SPH97 Peptidase S1 domain-containing protein, Drosophila melanogaster

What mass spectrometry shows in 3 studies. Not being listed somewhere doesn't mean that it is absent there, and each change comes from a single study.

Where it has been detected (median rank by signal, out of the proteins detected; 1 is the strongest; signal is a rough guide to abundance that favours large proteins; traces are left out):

prepupa | #2100 of 6900 (1 study)
larva | #2600 of 5000 (1 study)

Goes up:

fat body of third instar Drosophila melanogaster larvae; POLγ exonuclease-deficient mtDNA mutator vs tamas wild-type control: 29× (n=4)
whole third instar Drosophila melanogaster larvae; POLγ exonuclease-deficient mtDNA mutator vs tamas wild-type control: quantified only in mutator (n=4)

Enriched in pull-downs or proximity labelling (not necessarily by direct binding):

biotinylated proteins pulled down from larval hemolymph of Drosophila melanogaster expressing a biotin ligase in the fat body; Golgi Mgat2-TurboID vs cytosolic V5-TurboID: quantified only in Golgi Mgat2-TurboID (n=3)